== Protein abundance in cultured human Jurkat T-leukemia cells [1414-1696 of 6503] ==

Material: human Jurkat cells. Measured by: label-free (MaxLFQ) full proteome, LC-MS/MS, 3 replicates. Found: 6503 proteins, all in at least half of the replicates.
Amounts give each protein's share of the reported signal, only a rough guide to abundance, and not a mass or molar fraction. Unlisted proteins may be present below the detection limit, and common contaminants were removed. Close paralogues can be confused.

ZNF326 [Q5BKZ1]: 100 ppm; COMT [P21964]: 100 ppm; PSMG1 [O95456]: 100 ppm; NEK7 [Q8TDX7]: 100 ppm; STT3A [P46977]: 100 ppm; NDUFA4 [O00483]: 100 ppm; GTF3C1 [Q12789]: 100 ppm; VCL [P18206]: 100 ppm; CCDC124 [Q96CT7]: 100 ppm; DDT/DDTL [P30046]: 100 ppm; CTR9 [Q6PD62]: 100 ppm; SCAMP3 [O14828]: 100 ppm; CNP [P09543]: 100 ppm; POLR2E [P19388]: 100 ppm; CARM1 [Q86X55]: 100 ppm; CAPNS1 [P04632]: 100 ppm; HELLS [Q9NRZ9]: 100 ppm; NMT1 [P30419]: 100 ppm; MAGED2 [Q9UNF1]: 100 ppm; HYPK [Q9NX55]: 100 ppm; ARHGAP45 [Q92619]: 100 ppm; SCAMP1 [O15126]: 100 ppm.
MAP4K4 [O95819]: 100 ppm; CASP3 [P42574]: 100 ppm; UBR7 [Q8N806]: 100 ppm; RAB18 [Q9NP72]: 100 ppm; IDE [P14735]: 100 ppm; ATP5ME [P56385]: 100 ppm; LSM5 [Q9Y4Y9]: 100 ppm, found in 2 of 3; CEBPZ [Q03701]: 100 ppm; KRR1 [Q13601]: 100 ppm; MTCH2 [Q9Y6C9]: 100 ppm; PRRC2C [Q9Y520]: 100 ppm; UBQLN2 [Q9UHD9]: 100 ppm; SYNE2 [Q8WXH0]: 100 ppm; PRKACB [P22694]: 100 ppm; MOB1A [Q9H8S9]: 100 ppm; MRPL11 [Q9Y3B7]: 100 ppm; PPIL1 [Q9Y3C6]: 100 ppm; NUP214 [P35658]: 100 ppm; RO60 [P10155]: 100 ppm; TMED2 [Q15363]: 100 ppm; DNAJB11 [Q9UBS4]: 99 ppm; VPS26B [Q4G0F5]: 99 ppm.
CTCF [P49711]: 99 ppm; EWSR1 [Q01844]: 99 ppm; MARCKSL1 [P49006]: 99 ppm; ABCC1 [P33527]: 99 ppm; GORASP2 [Q9H8Y8]: 99 ppm; NEK9 [Q8TD19]: 99 ppm; ANXA4 [P09525]: 99 ppm; CPSF2 [Q9P2I0]: 99 ppm; SRSF5 [Q13243]: 99 ppm; THOC6 [Q86W42]: 99 ppm; NUP133 [Q8WUM0]: 99 ppm; ACAD9 [Q9H845]: 99 ppm; THOC5 [Q13769]: 98 ppm; SRPRB [Q9Y5M8]: 98 ppm; MYG1 [Q9HB07]: 98 ppm; NFKB1 [P19838]: 98 ppm; RECQL5 [O94762]: 98 ppm; MAP2K1 [Q02750]: 98 ppm; SCFD1 [Q8WVM8]: 98 ppm; ARHGAP4 [P98171]: 98 ppm; EMG1 [Q92979]: 98 ppm; AQR [O60306]: 98 ppm.
GPX4 [P36969]: 97 ppm; HGS [O14964]: 97 ppm; PTPN2 [P17706]: 97 ppm; NOP14 [P78316]: 97 ppm; MYO1B [O43795]: 97 ppm; CES3 [Q6UWW8]: 97 ppm; RAP2C [Q9Y3L5]: 97 ppm; TIA1 [P31483]: 97 ppm; UBE2O [Q9C0C9]: 97 ppm; ARFGEF1 [Q9Y6D6]: 97 ppm; DHPS [P49366]: 97 ppm; MYEF2 [Q9P2K5]: 97 ppm; CUL4B [Q13620]: 96 ppm; TRIM25 [Q14258]: 96 ppm; WAPL [Q7Z5K2]: 96 ppm; NBAS [A2RRP1]: 96 ppm; CDKN2AIP [Q9NXV6]: 96 ppm; UBQLN1 [Q9UMX0]: 96 ppm; FAM136A [Q96C01]: 96 ppm; TRAPPC3 [O43617]: 96 ppm; NDUFAB1 [O14561]: 96 ppm; CLPP [Q16740]: 96 ppm.
POMP [Q9Y244]: 96 ppm; PLRG1 [O43660]: 95 ppm; MAGT1 [Q9H0U3]: 95 ppm; YLPM1 [P49750]: 95 ppm; NKRF [O15226]: 95 ppm; CD2AP [Q9Y5K6]: 95 ppm; PIN1 [Q13526]: 95 ppm; ACOT13 [Q9NPJ3]: 95 ppm; SLC25A24 [Q6NUK1]: 95 ppm; GPKOW [Q92917]: 95 ppm; GNL1 [P36915]: 95 ppm; ABHD14B [Q96IU4]: 95 ppm; UBA5 [Q9GZZ9]: 95 ppm; ADNP [Q9H2P0]: 94 ppm; TRIM4 [Q9C037]: 94 ppm; EMD [P50402]: 94 ppm; RBM12 [Q9NTZ6]: 94 ppm; HSD17B12 [Q53GQ0]: 94 ppm; PTBP3 [O95758]: 94 ppm; KIF4A [O95239]: 94 ppm; GGCT [O75223]: 94 ppm; RPS4Y1 [P22090]: 94 ppm.
ATG3 [Q9NT62]: 94 ppm; CLNS1A [P54105]: 93 ppm; SMARCD2 [Q92925]: 93 ppm; CNBP [P62633]: 93 ppm; ITGA4 [P13612]: 93 ppm; ILKAP [Q9H0C8]: 93 ppm; UBE3A [Q05086]: 93 ppm; SORD [Q00796]: 93 ppm; UBA6 [A0AVT1]: 93 ppm; TIMM9 [Q9Y5J7]: 92 ppm; PPME1 [Q9Y570]: 92 ppm; RTF1 [Q92541]: 92 ppm; PRRC1 [Q96M27]: 92 ppm; XRCC1 [P18887]: 92 ppm; HM13 [Q8TCT9]: 92 ppm; NIPSNAP2 [O75323]: 92 ppm; COX7A2 [P14406]: 92 ppm; GEMIN5 [Q8TEQ6]: 92 ppm; UTP18 [Q9Y5J1]: 92 ppm; AFG2A [Q8NB90]: 92 ppm; NSD2 [O96028]: 92 ppm; PRKCA [P17252]: 91 ppm.
TIMM50 [Q3ZCQ8]: 91 ppm; RAVER1 [Q8IY67]: 91 ppm; RNMT [O43148]: 91 ppm; PSMG2 [Q969U7]: 91 ppm; BDH2 [Q9BUT1]: 91 ppm; TTC4 [O95801]: 90 ppm; PELO [Q9BRX2]: 90 ppm; DCXR [Q7Z4W1]: 90 ppm; COPE [O14579]: 90 ppm; GPS1 [Q13098]: 90 ppm; CELF2 [O95319]: 90 ppm; PHIP [Q8WWQ0]: 90 ppm; CIP2A [Q8TCG1]: 90 ppm; UBE2D3/UBE2D2 [P61077]: 90 ppm; PRDX4 [Q13162]: 90 ppm; SART3 [Q15020]: 90 ppm; TBC1D15 [Q8TC07]: 90 ppm; ZPR1 [O75312]: 89 ppm; CLPB [Q9H078]: 89 ppm; IPO7 [O95373]: 89 ppm; ERP44 [Q9BS26]: 89 ppm; RANBP3 [Q9H6Z4]: 89 ppm.
ADD1 [P35611]: 89 ppm; SSNA1 [O43805]: 89 ppm; YTHDC1 [Q96MU7]: 89 ppm; THUMPD1 [Q9NXG2]: 88 ppm; PM20D2 [Q8IYS1]: 88 ppm; KRI1 [Q8N9T8]: 88 ppm; GUK1 [Q16774]: 88 ppm; ELAC2 [Q9BQ52]: 88 ppm; ASNS [P08243]: 87 ppm; DGKA [P23743]: 87 ppm; AGK [Q53H12]: 87 ppm; PPP1R10 [Q96QC0]: 87 ppm; WDR75 [Q8IWA0]: 87 ppm; SEPHS1 [P49903]: 87 ppm; PITHD1 [Q9GZP4]: 87 ppm; ARL8B [Q9NVJ2]: 86 ppm; POLD2 [P49005]: 86 ppm; GNE [Q9Y223]: 86 ppm; BCAS2 [O75934]: 86 ppm; TSG101 [Q99816]: 86 ppm; NUDCD2 [Q8WVJ2]: 86 ppm; PKN1 [Q16512]: 86 ppm.
DHCR24 [Q15392]: 85 ppm; TSNAX [Q99598]: 85 ppm; IVD [P26440]: 85 ppm; NIFK [Q9BYG3]: 85 ppm; EPHX1 [P07099]: 85 ppm; FAM162A [Q96A26]: 85 ppm; UBR5 [O95071]: 85 ppm; IST1 [P53990]: 85 ppm; ALKBH1 [Q13686]: 84 ppm; NHP2 [Q9NX24]: 84 ppm; USP9X [Q93008]: 84 ppm; KLC1 [Q07866]: 84 ppm; RAB35 [Q15286]: 84 ppm; GAR1 [Q9NY12]: 84 ppm; AP3B1 [O00203]: 84 ppm; CRKL [P46109]: 83 ppm; SEC31A [O94979]: 83 ppm; GOLGB1 [Q14789]: 83 ppm; RBM22 [Q9NW64]: 83 ppm; APPL1 [Q9UKG1]: 83 ppm; GSTM1 [P09488]: 83 ppm; ATOX1 [O00244]: 83 ppm.
UFM1 [P61960]: 83 ppm; HIBCH [Q6NVY1]: 83 ppm; LAMTOR5 [O43504]: 83 ppm; NOC3L [Q8WTT2]: 83 ppm; DDRGK1 [Q96HY6]: 83 ppm; CGGBP1 [Q9UFW8]: 82 ppm; RPS29 [P62273]: 82 ppm; FHIP2A [Q5W0V3]: 82 ppm; SMARCC2 [Q8TAQ2]: 82 ppm; OSBPL8 [Q9BZF1]: 82 ppm; CSTF3 [Q12996]: 82 ppm; SASH3 [O75995]: 81 ppm; THOC7 [Q6I9Y2]: 81 ppm; FLOT1 [O75955]: 81 ppm; PRP4K [Q13523]: 81 ppm; ARID2 [Q68CP9]: 81 ppm; ELP2 [Q6IA86]: 81 ppm; BCAT1 [P54687]: 81 ppm; PPIL3 [Q9H2H8]: 81 ppm; DHRS7 [Q9Y394]: 81 ppm; YY1 [P25490]: 81 ppm; MAPK14 [Q16539]: 81 ppm.
CNPY2 [Q9Y2B0]: 81 ppm; ZRANB2 [O95218]: 81 ppm; GALK1 [P51570]: 81 ppm; DHX16 [O60231]: 81 ppm; PDE12 [Q6L8Q7]: 81 ppm; STK4 [Q13043]: 81 ppm; BSG [P35613]: 80 ppm; REXO2 [Q9Y3B8]: 80 ppm; PWP1 [Q13610]: 80 ppm; DCK [P27707]: 80 ppm; ASF1A [Q9Y294]: 80 ppm; FLOT2 [Q14254]: 80 ppm; PUM1 [Q14671]: 80 ppm; KPNA1 [P52294]: 79 ppm; CDC40 [O60508]: 79 ppm; SMNDC1 [O75940]: 79 ppm; TXNDC12 [O95881]: 79 ppm; SLC16A1 [P53985]: 79 ppm; TRMT10C [Q7L0Y3]: 79 ppm; NT5DC1 [Q5TFE4]: 79 ppm; CPT2 [P23786]: 79 ppm; STAT3 [P40763]: 79 ppm.
TMED9 [Q9BVK6]: 79 ppm; VPS33A [Q96AX1]: 79 ppm; SLC25A10 [Q9UBX3]: 79 ppm; DRG2 [P55039]: 79 ppm; PITPNA [Q00169]: 79 ppm; TRRAP [Q9Y4A5]: 79 ppm; AASDHPPT [Q9NRN7]: 78 ppm; NCLN [Q969V3]: 78 ppm; GNAQ [P50148]: 78 ppm; CTSC [P53634]: 78 ppm; BLM [P54132]: 78 ppm; UBXN7 [O94888]: 78 ppm; HMGB3 [O15347]: 78 ppm; ZC3HAV1L [Q96H79]: 78 ppm; CLPX [O76031]: 78 ppm; NDUFS3 [O75489]: 78 ppm; YBX3 [P16989]: 78 ppm; EXOSC7 [Q15024]: 78 ppm; RCN1 [Q15293]: 78 ppm; NOC4L [Q9BVI4]: 77 ppm; EXOC4 [Q96A65]: 77 ppm; FTO [Q9C0B1]: 77 ppm.
CDK7 [P50613]: 77 ppm; TASOR [Q9UK61]: 77 ppm; RUNX1 [Q01196]: 77 ppm; NDUFS4 [O43181]: 77 ppm; DNAJC2 [Q99543]: 77 ppm; MTA1 [Q13330]: 77 ppm; KPNA4 [O00629]: 77 ppm; GBE1 [Q04446]: 77 ppm; MYCBP2 [O75592]: 76 ppm; CCDC25 [Q86WR0]: 76 ppm; SAAL1 [Q96ER3]: 76 ppm; AHCTF1 [Q8WYP5]: 76 ppm; GSK3B [P49841]: 76 ppm; CDK2 [P24941]: 76 ppm; UBE2V1 [Q13404]: 76 ppm; MRPS9 [P82933]: 76 ppm; AP3D1 [O14617]: 76 ppm; AAMP [Q13685]: 76 ppm; M6PR [P20645]: 76 ppm.